CB1 cannabinoid receptor-interacting protein 1 (CNRIP1), Sus scrofa [A0A5G2QNN7]

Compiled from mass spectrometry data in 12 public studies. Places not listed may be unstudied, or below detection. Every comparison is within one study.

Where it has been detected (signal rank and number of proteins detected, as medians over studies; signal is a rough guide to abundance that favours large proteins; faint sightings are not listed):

- cerebral cortex [rank 320 of 4600 (1 study)]
- caudate nucleus [rank 440 of 5100 (1 study)]
- artery [rank 700 of 2100 (1 study)]
- lung [rank 1300 of 6100 (1 study)]
- pituitary gland [rank 1400 of 6400 (1 study)]
- lung [rank 1400 of 4600 (1 study)]
- blood plasma [rank 670 of 1000 (1 study)]
- breast [rank 1100 of 2200 (1 study)]
- longissimus dorsi muscle [rank 2100 of 5100 (1 study)]
- lung lower lobe [rank 2000 of 3200 (1 study)]
- skeletal muscle [rank 1900 of 3000 (1 study)]
- lung upper lobe [rank 2000 of 2900 (1 study)]
- right atrium [rank 2600 of 5200 (1 study)]
- heart left ventricle [rank 2200 of 3500 (1 study)]
- left ventricle [rank 2700 of 5000 (1 study)]
- left atrium [rank 3100 of 5200 (1 study)]
- endometrium [rank 3100 of 5100 (1 study)]
- right ventricle [rank 3200 of 5000 (1 study)]

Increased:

- Duchenne muscular dystrophy model (DMD exon 52 deletion) vs wild type, in skeletal muscle (tibialis cranialis) of 3.5-month-old pigs: 1.7× (n=3)

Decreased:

- 6 months vs 0 months old, large-body Lijiang pigs, in longissimus dorsi muscle of large-body Lijiang pigs: 1.7× (n=3)